recA Protein RecA in Deinococcus radiodurans

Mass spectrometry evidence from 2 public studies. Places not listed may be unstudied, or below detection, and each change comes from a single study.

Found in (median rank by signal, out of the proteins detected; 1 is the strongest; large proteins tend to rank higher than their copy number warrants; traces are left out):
• cultured cells  no. 190 of 1300 (2 studies, 180 to 200)

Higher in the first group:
• Deinococcus radiodurans R1 cultures grown to exponential phase | 10 kGy ionizing radiation vs unirradiated, 2 h recovery | 2.9-fold (n=3)
• Deinococcus radiodurans R1 cultures grown to exponential phase | 10 kGy ionizing radiation vs unirradiated, 4 h recovery | 4.3-fold (n=3)